SPAC2E11.16c Putative alpha,alpha-trehalose-phosphate synthase [UDP-forming] 106 kDa subunit in Schizosaccharomyces pombe

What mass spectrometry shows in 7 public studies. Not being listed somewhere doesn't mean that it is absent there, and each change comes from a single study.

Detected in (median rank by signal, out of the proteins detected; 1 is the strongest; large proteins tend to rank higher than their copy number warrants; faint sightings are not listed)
• cultured cells — #450 of 1800 (4 studies, 160 to 540)

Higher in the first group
• Schizosaccharomyces pombe whole-cell lysates; phosphate-free medium for 4 h vs before starvation: 1.5x
• Schizosaccharomyces pombe whole-cell lysates; phosphate-free medium for 8 h vs before starvation: 1.8x
• Schizosaccharomyces pombe whole-cell lysates; phosphate-free medium for 12 h vs before starvation: 1.9x
• Schizosaccharomyces pombe whole-cell lysates; phosphate-free medium for 24 h vs before starvation: 2x
• culture medium of Schizosaccharomyces pombe cells grown in defined synthetic medium for 12 h; phosphate starvation for 12 h vs phosphate-replete medium: 2.4x (n=3)

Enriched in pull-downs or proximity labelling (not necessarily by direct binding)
• anti-GFP pull-downs from Schizosaccharomyces pombe cells; Epe1ΔN150-GFP pull-down vs untagged control: 2.8x (n=3)